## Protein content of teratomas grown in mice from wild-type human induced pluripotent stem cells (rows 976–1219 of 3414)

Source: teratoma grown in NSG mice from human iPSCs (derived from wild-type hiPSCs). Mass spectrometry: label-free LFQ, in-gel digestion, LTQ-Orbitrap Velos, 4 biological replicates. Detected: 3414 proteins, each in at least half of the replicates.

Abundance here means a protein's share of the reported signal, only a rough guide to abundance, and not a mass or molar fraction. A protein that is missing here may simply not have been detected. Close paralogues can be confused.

| gene name | accession | name | share (ppm) |
| --- | --- | --- | --- |
| API5 | Q9BZZ5 | Apoptosis inhibitor 5 | 150 |
| ARHGAP1 | Q07960 | Rho GTPase-activating protein 1 | 150 |
| TP53I3 | Q53FA7 | Quinone oxidoreductase PIG3 | 150 |
| PSMD1 | Q99460 | 26S proteasome non-ATPase regulatory subunit 1 | 150 |
| PSMD12 | O00232 | 26S proteasome non-ATPase regulatory subunit 12 | 150 |
| NARS1 | O43776 | Asparagine--tRNA ligase, cytoplasmic | 150 |
| GNAS | Q5JWF2 | Guanine nucleotide-binding protein G(s) subunit alpha isoforms XLas | 150 |
| GLTP | Q9NZD2 | Glycolipid transfer protein | 150 |
| GET3 | O43681 | ATPase GET3 | 150 |
| PUDP | Q08623 | Pseudouridine-5'-phosphatase | 150 |
| RRBP1 | Q9P2E9 | Ribosome-binding protein 1 | 150 |
| DHRS7 | Q9Y394 | Dehydrogenase/reductase SDR family member 7 | 150 |
| BTF3L4 | Q96K17 | Transcription factor BTF3 homolog 4 | 150 |
| EIF3E | P60228 | Eukaryotic translation initiation factor 3 subunit E | 150 |
| RAP2B | P61225 | Ras-related protein Rap-2b | 150 |
| AIMP1 | Q12904 | Aminoacyl tRNA synthase complex-interacting multifunctional protein 1 | 150 |
| ARL6IP1 | Q15041 | ADP-ribosylation factor-like protein 6-interacting protein 1 | 150 |
| NHP2 | Q9NX24 | H/ACA ribonucleoprotein complex subunit 2 | 150 |
| ATP5F1C | P36542 | ATP synthase F(1) complex subunit gamma, mitochondrial | 150 |
| TMCO1 | Q9UM00 | Calcium load-activated calcium channel | 150 |
| ACO2 | Q99798 | Aconitate hydratase, mitochondrial | 150 |
| UQCRFS1/UQCRFS1P1 | P47985 | Cytochrome b-c1 complex subunit Rieske, mitochondrial | 150 |
| SCRN1 | Q12765 | Secernin-1 | 150 |
| HARS1 | P12081 | Histidine--tRNA ligase, cytoplasmic | 150 |
| CMC1 | Q7Z7K0 | COX assembly mitochondrial protein homolog | 150 |
| EIF4A3 | P38919 | Eukaryotic initiation factor 4A-III | 140 |
| F13A1 | P00488 | Coagulation factor XIII A chain | 140 |
| MCM5 | P33992 | DNA replication licensing factor MCM5 | 140 |
| SEPTIN11 | Q9NVA2 | Septin-11 | 140 |
| GDI1 | P31150 | Rab GDP dissociation inhibitor alpha | 140 |
| RHOG | P84095 | Rho-related GTP-binding protein RhoG | 140 |
| ATP1B3 | P54709 | Sodium/potassium-transporting ATPase subunit beta-3 | 140 |
| PDLIM1 | O00151 | PDZ and LIM domain protein 1 | 140 |
| SPARC | P09486 | SPARC | 140 |
| PFKL | P17858 | ATP-dependent 6-phosphofructokinase, liver type | 140 |
| SELENBP1 | Q13228 | Methanethiol oxidase | 140 |
| TXNDC12 | O95881 | Thioredoxin domain-containing protein 12 | 140 |
| GGCT | O75223 | Gamma-glutamylcyclotransferase | 140 |
| HAT1 | O14929 | Histone acetyltransferase type B catalytic subunit | 140 |
| PBDC1 | Q9BVG4 | Protein PBDC1 | 140 |
| PPP6C | O00743 | Serine/threonine-protein phosphatase 6 catalytic subunit | 140 |
| TUBA4A | P68366 | Tubulin alpha-4A chain | 140 |
| TSG101 | Q99816 | Tumor susceptibility gene 101 protein | 140 |
| PPA2 | Q9H2U2 | Inorganic pyrophosphatase 2, mitochondrial | 140 |
| NOP58 | Q9Y2X3 | Nucleolar protein 58 | 140 |
| RAB1A | P62820 | Ras-related protein Rab-1A | 140 |
| FBN2 | P35556 | Fibrillin-2 | 140 |
| SAFB | Q15424 | Scaffold attachment factor B1 | 140 |
| CFAP20 | Q9Y6A4 | Cilia- and flagella-associated protein 20 | 140 |
| PURA | Q00577 | Transcriptional activator protein Pur-alpha | 140 |
| NCSTN | Q92542 | Nicastrin | 140 |
| MACROD1 | Q9BQ69 | ADP-ribose glycohydrolase MACROD1 | 140 |
| PTX3 | P26022 | Pentraxin-related protein PTX3 | 140 |
| SLC25A1 | P53007 | Tricarboxylate transport protein, mitochondrial | 140 |
| UBE2K | P61086 | Ubiquitin-conjugating enzyme E2 K | 140 |
| ISOC1 | Q96CN7 | Isochorismatase domain-containing protein 1 | 140 |
| PDHB | P11177 | Pyruvate dehydrogenase E1 component subunit beta, mitochondrial | 140 |
| PCOLCE | Q15113 | Procollagen C-endopeptidase enhancer 1 | 140 |
| NCAM1 | P13591 | Neural cell adhesion molecule 1 | 140 |
| SUCLG2 | Q96I99 | Succinate--CoA ligase [GDP-forming] subunit beta, mitochondrial | 140 |
| GSN | P06396 | Gelsolin | 140 |
| VARS1 | P26640 | Valine--tRNA ligase | 140 |
| NAP1L4 | Q99733 | Nucleosome assembly protein 1-like 4 | 140 |
| LRPPRC | P42704 | Leucine-rich PPR motif-containing protein, mitochondrial | 140 |
| RCC2 | Q9P258 | Protein RCC2 | 140 |
| DAZAP1 | Q96EP5 | DAZ-associated protein 1 | 140 |
| SNX3 | O60493 | Sorting nexin-3 | 140 |
| P4HA1 | P13674 | Prolyl 4-hydroxylase subunit alpha-1 | 140 |
| BABAM2 | Q9NXR7 | BRISC and BRCA1-A complex member 2 | 140 |
| FKBP4 | Q02790 | Peptidyl-prolyl cis-trans isomerase FKBP4 | 140 |
| ATP6V1A | P38606 | V-type proton ATPase catalytic subunit A | 140 |
| SLC25A11 | Q02978 | Mitochondrial 2-oxoglutarate/malate carrier protein | 140 |
| IFT27 | Q9BW83 | Intraflagellar transport protein 27 homolog | 140 |
| ITPA | Q9BY32 | Inosine triphosphate pyrophosphatase | 140 |
| CTSC | P53634 | Dipeptidyl peptidase 1 | 140 |
| HMGCS1 | Q01581 | Hydroxymethylglutaryl-CoA synthase, cytoplasmic | 140 |
| EIF3L | Q9Y262 | Eukaryotic translation initiation factor 3 subunit L | 140 |
| UBE2M | P61081 | NEDD8-conjugating enzyme Ubc12 | 140 |
| SNRNP70 | P08621 | U1 small nuclear ribonucleoprotein 70 kDa | 140 |
| IDH3A | P50213 | Isocitrate dehydrogenase [NAD] subunit alpha, mitochondrial | 140 |
| CTPS2 | Q9NRF8 | CTP synthase 2 | 130 |
| G6PD | P11413 | Glucose-6-phosphate 1-dehydrogenase | 130 |
| NAMPT | P43490 | Nicotinamide phosphoribosyltransferase | 130 |
| MOGS | Q13724 | Mannosyl-oligosaccharide glucosidase | 130 |
| HNRNPUL2 | Q1KMD3 | Heterogeneous nuclear ribonucleoprotein U-like protein 2 | 130 |
| MPC2 | O95563 | Mitochondrial pyruvate carrier 2 | 130 |
| KPNA2 | P52292 | Importin subunit alpha-1 | 130 |
| MLEC | Q14165 | Malectin | 130 |
| EDF1 | O60869 | Endothelial differentiation-related factor 1 | 130 |
| SMC2 | O95347 | Structural maintenance of chromosomes protein 2 | 130 |
| ARPC5L | Q9BPX5 | Actin-related protein 2/3 complex subunit 5-like protein | 130 |
| MRPS14 | O60783 | Small ribosomal subunit protein uS14m | 130 |
| ACO1 | P21399 | Cytoplasmic aconitate hydratase | 130 |
| HDLBP | Q00341 | Vigilin | 130 |
| TIMM8A | O60220 | Mitochondrial import inner membrane translocase subunit Tim8 A | 130 |
| CLU | P10909 | Clusterin | 130 |
| SELENOF | O60613 | Selenoprotein F | 130 |
| VAMP3 | Q15836 | Vesicle-associated membrane protein 3 | 130 |
| MYH3 | P11055 | Myosin-3 | 130 |
| LZIC | Q8WZA0 | Protein LZIC | 130 |
| TFAM | Q00059 | Transcription factor A, mitochondrial | 130 |
| MRPS16 | Q9Y3D3 | Small ribosomal subunit protein bS16m | 130 |
| G3BP2 | Q9UN86 | Ras GTPase-activating protein-binding protein 2 | 130 |
| PLEC | Q15149 | Plectin | 130 |
| MTCH2 | Q9Y6C9 | Mitochondrial carrier homolog 2 | 130 |
| PSMF1 | Q92530 | Proteasome inhibitor PI31 subunit | 130 |
| SARNP | P82979 | SAP domain-containing ribonucleoprotein | 130 |
| LASP1 | Q14847 | LIM and SH3 domain protein 1 | 130 |
| EPM2AIP1 | Q7L775 | EPM2A-interacting protein 1 | 130 |
| CISD2 | Q8N5K1 | CDGSH iron-sulfur domain-containing protein 2 | 130 |
| LIMS1 | P48059 | LIM and senescent cell antigen-like-containing domain protein 1 | 130 |
| FMC1 | Q96HJ9 | Protein FMC1 homolog | 130 |
| FBN1 | P35555 | Fibrillin-1 | 130 |
| QDPR | P09417 | Dihydropteridine reductase | 130 |
| VASP | P50552 | Vasodilator-stimulated phosphoprotein | 130 |
| ABHD14B | Q96IU4 | Putative protein-lysine deacylase ABHD14B | 130 |
| UFC1 | Q9Y3C8 | Ubiquitin-fold modifier-conjugating enzyme 1 | 130 |
| CSNK2B | P67870 | Casein kinase II subunit beta | 130 |
| KRT5 | P13647 | Keratin, type II cytoskeletal 5 | 130 |
| MAP2K6 | P52564 | Dual specificity mitogen-activated protein kinase kinase 6 | 130 |
| SMC1A | Q14683 | Structural maintenance of chromosomes protein 1A | 130 |
| SRP72 | O76094 | Signal recognition particle subunit SRP72 | 130 |
| NDUFC2/NDUFC2-KCTD14 | O95298 | NADH dehydrogenase [ubiquinone] 1 subunit C2 | 130 |
| SPCS3 | P61009 | Signal peptidase complex subunit 3 | 130 |
| ACADVL | P49748 | Very long-chain specific acyl-CoA dehydrogenase, mitochondrial | 130 |
| MCM6 | Q14566 | DNA replication licensing factor MCM6 | 130 |
| DNAJA1 | P31689 | DnaJ homolog subfamily A member 1 | 130 |
| GRB2 | P62993 | Growth factor receptor-bound protein 2 | 130 |
| FAHD1 | Q6P587 | Oxaloacetate tautomerase FAHD1, mitochondrial | 130 |
| RRAS | P10301 | Ras-related protein R-Ras | 130 |
| MTX2 | O75431 | Metaxin-2 | 130 |
| HSD17B4 | P51659 | Peroxisomal multifunctional enzyme type 2 | 130 |
| GART | P22102 | Trifunctional purine biosynthetic protein adenosine-3 | 130 |
| TNPO1 | Q92973 | Transportin-1 | 130 |
| ATP6V1H | Q9UI12 | V-type proton ATPase subunit H | 130 |
| LIN7C | Q9NUP9 | Protein lin-7 homolog C | 130 |
| PRPSAP2 | O60256 | Phosphoribosyl pyrophosphate synthase-associated protein 2 | 130 |
| ETF1 | P62495 | Eukaryotic peptide chain release factor subunit 1 | 120 |
| PCYOX1 | Q9UHG3 | Prenylcysteine oxidase 1 | 120 |
| SRM | P19623 | Spermidine synthase | 120 |
| UBQLN2 | Q9UHD9 | Ubiquilin-2 | 120 |
| NELFB | Q8WX92 | Negative elongation factor B | 120 |
| LAMTOR3 | Q9UHA4 | Ragulator complex protein LAMTOR3 | 120 |
| AP2A2 | O94973 | AP-2 complex subunit alpha-2 | 120 |
| MCTS1 | Q9ULC4 | Malignant T-cell-amplified sequence 1 | 120 |
| NUBP2 | Q9Y5Y2 | Cytosolic Fe-S cluster assembly factor NUBP2 | 120 |
| FUBP1 | Q96AE4 | Far upstream element-binding protein 1 | 120 |
| POFUT1 | Q9H488 | GDP-fucose protein O-fucosyltransferase 1 | 120 |
| LRRC40 | Q9H9A6 | Leucine-rich repeat-containing protein 40 | 120 |
| KRT4 | P19013 | Keratin, type II cytoskeletal 4 | 120 |
| CAT | P04040 | Catalase | 120 |
| SPIN1 | Q9Y657 | Spindlin-1 | 120 |
| CHTOP | Q9Y3Y2 | Chromatin target of PRMT1 protein | 120 |
| BCCIP | Q9P287 | BRCA2 and CDKN1A-interacting protein | 120 |
| GABARAPL2 | P60520 | Gamma-aminobutyric acid receptor-associated protein-like 2 | 120 |
| PPIL3 | Q9H2H8 | Peptidyl-prolyl cis-trans isomerase-like 3 | 120 |
| TOMM34 | Q15785 | Mitochondrial import receptor subunit TOM34 | 120 |
| LAP3 | P28838 | Cytosol aminopeptidase | 120 |
| DUSP3 | P51452 | Dual specificity protein phosphatase 3 | 120 |
| FABP1 | P07148 | Fatty acid-binding protein, liver | 120 |
| PNP | P00491 | Purine nucleoside phosphorylase | 120 |
| PTRHD1 | Q6GMV3 | Putative peptidyl-tRNA hydrolase PTRHD1 | 120 |
| DNM2 | P50570 | Dynamin-2 | 120 |
| AP1B1 | Q10567 | AP-1 complex subunit beta-1 | 120 |
| GTF2I | P78347 | General transcription factor II-I | 120 |
| FAM136A | Q96C01 | Protein FAM136A | 120 |
| TPD52L2 | O43399 | Tumor protein D54 | 120 |
| SF3A1 | Q15459 | Splicing factor 3A subunit 1 | 120 |
| HK1 | P19367 | Hexokinase-1 | 120 |
| CCT7 | Q99832 | T-complex protein 1 subunit eta | 120 |
| UGGT1 | Q9NYU2 | UDP-glucose:glycoprotein glucosyltransferase 1 | 120 |
| ABAT | P80404 | 4-aminobutyrate aminotransferase, mitochondrial | 120 |
| PSMB7 | Q99436 | Proteasome subunit beta type-7 | 120 |
| QPRT | Q15274 | Nicotinate-nucleotide pyrophosphorylase [carboxylating] | 120 |
| EIF2S3/EIF2S3B | P41091 | Eukaryotic translation initiation factor 2 subunit 3 | 120 |
| PSME3 | P61289 | Proteasome activator complex subunit 3 | 120 |
| ACTL6A | O96019 | Actin-like protein 6A | 120 |
| PICALM | Q13492 | Phosphatidylinositol-binding clathrin assembly protein | 120 |
| FKBP7 | Q9Y680 | Peptidyl-prolyl cis-trans isomerase FKBP7 | 120 |
| GATD3 | P0DPI2 | Glutamine amidotransferase-like class 1 domain-containing protein 3, mitochondrial | 120 |
| ALDH18A1 | P54886 | Delta-1-pyrroline-5-carboxylate synthase | 120 |
| PDCD10 | Q9BUL8 | Programmed cell death protein 10 | 120 |
| DNM1L | O00429 | Dynamin-1-like protein | 120 |
| ARF6 | P62330 | ADP-ribosylation factor 6 | 120 |
| LYPLA2 | O95372 | Acyl-protein thioesterase 2 | 120 |
| IGF2BP2 | Q9Y6M1 | Insulin-like growth factor 2 mRNA-binding protein 2 | 120 |
| PFDN5 | Q99471 | Prefoldin subunit 5 | 120 |
| RBM39 | Q14498 | RNA-binding protein 39 | 120 |
| AIFM1 | O95831 | Apoptosis-inducing factor 1, mitochondrial | 120 |
| RNPEP | Q9H4A4 | Aminopeptidase B | 120 |
| VPS28 | Q9UK41 | Vacuolar protein sorting-associated protein 28 homolog | 120 |
| DCUN1D1 | Q96GG9 | DCN1-like protein 1 | 120 |
| AASDHPPT | Q9NRN7 | L-aminoadipate-semialdehyde dehydrogenase-phosphopantetheinyl transferase | 120 |
| SMS | P52788 | Spermine synthase | 120 |
| UBE2V1 | Q13404 | Ubiquitin-conjugating enzyme E2 variant 1 | 120 |
| MRPL53 | Q96EL3 | Large ribosomal subunit protein mL53 | 120 |
| HDDC2 | Q7Z4H3 | 5'-deoxynucleotidase HDDC2 | 120 |
| CLNS1A | P54105 | Methylosome subunit pICln | 120 |
| GSTK1 | Q9Y2Q3 | Glutathione S-transferase kappa 1 | 120 |
| FMOD | Q06828 | Fibromodulin | 120 |
| ANXA7 | P20073 | Annexin A7 | 120 |
| EXOSC4 | Q9NPD3 | Exosome complex component RRP41 | 120 |
| NXN | Q6DKJ4 | Nucleoredoxin | 120 |
| ACLY | P53396 | ATP-citrate synthase | 120 |
| PAFAH1B1 | P43034 | Platelet-activating factor acetylhydrolase IB subunit beta | 120 |
| ZC3HAV1L | Q96H79 | Zinc finger CCCH-type antiviral protein 1-like | 110 |
| FBLN2 | P98095 | Fibulin-2 | 110 |
| DPM1 | O60762 | Dolichol-phosphate mannosyltransferase subunit 1 | 110 |
| SSR1 | P43307 | Translocon-associated protein subunit alpha | 110 |
| ISOC2 | Q96AB3 | Isochorismatase domain-containing protein 2 | 110 |
| PTK7 | Q13308 | Inactive tyrosine-protein kinase 7 | 110 |
| IMPA1 | P29218 | Inositol monophosphatase 1 | 110 |
| COL5A1 | P20908 | Collagen alpha-1(V) chain | 110 |
| NDRG2 | Q9UN36 | Protein NDRG2 | 110 |
| YKT6 | O15498 | Synaptobrevin homolog YKT6 | 110 |
| HDAC2 | Q92769 | Histone deacetylase 2 | 110 |
| UPF1 | Q92900 | Regulator of nonsense transcripts 1 | 110 |
| GALM | Q96C23 | Galactose mutarotase | 110 |
| NDUFS2 | O75306 | NADH dehydrogenase [ubiquinone] iron-sulfur protein 2, mitochondrial | 110 |
| SRSF10 | O75494 | Serine/arginine-rich splicing factor 10 | 110 |
| CAMK2D | Q13557 | Calcium/calmodulin-dependent protein kinase type II subunit delta | 110 |
| LRP1 | Q07954 | Prolow-density lipoprotein receptor-related protein 1 | 110 |
| ALDH1B1 | P30837 | Aldehyde dehydrogenase X, mitochondrial | 110 |
| RNPS1 | Q15287 | RNA-binding protein with serine-rich domain 1 | 110 |
| DPYSL4 | O14531 | Dihydropyrimidinase-related protein 4 | 110 |
| DLAT | P10515 | Dihydrolipoyllysine-residue acetyltransferase component of pyruvate dehydrogenase complex, mitochondrial | 110 |
| EGFR | P00533 | Epidermal growth factor receptor | 110 |
| KYAT3 | Q6YP21 | Kynurenine--oxoglutarate transaminase 3 | 110 |
| FAM98B | Q52LJ0 | Protein FAM98B | 110 |
| THRAP3 | Q9Y2W1 | Thyroid hormone receptor-associated protein 3 | 110 |
| OAT | P04181 | Ornithine aminotransferase, mitochondrial | 110 |
| CDK2 | P24941 | Cyclin-dependent kinase 2 | 110 |
| SPCS2 | Q15005 | Signal peptidase complex subunit 2 | 110 |
| TP53BP1 | Q12888 | TP53-binding protein 1 | 110 |
| TRAPPC3 | O43617 | Trafficking protein particle complex subunit 3 | 110 |
| FLOT2 | Q14254 | Flotillin-2 | 110 |
| S100A11 | P31949 | Protein S100-A11 | 110 |
| CST3 | P01034 | Cystatin-C | 110 |
| PSMC1 | P62191 | 26S proteasome regulatory subunit 4 | 110 |
| MRPL41 | Q8IXM3 | Large ribosomal subunit protein mL41 | 110 |
| APOO | Q9BUR5 | MICOS complex subunit MIC26 | 110 |
| KRT17 | Q04695 | Keratin, type I cytoskeletal 17 | 110 |
| CTNNB1 | P35222 | Catenin beta-1 | 110 |
| NUP93 | Q8N1F7 | Nuclear pore complex protein Nup93 | 110 |